tba-1, Tubulin alpha-A chain in Neurospora crassa

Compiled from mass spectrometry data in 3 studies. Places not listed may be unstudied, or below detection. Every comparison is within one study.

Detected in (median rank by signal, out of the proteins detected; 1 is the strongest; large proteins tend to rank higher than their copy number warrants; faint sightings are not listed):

mycelium	no. 170 of 3600 (1 study)
cultured cells	no. 180 of 3200 (2 studies, 130 to 240)
conidia	no. 220 of 3600 (1 study)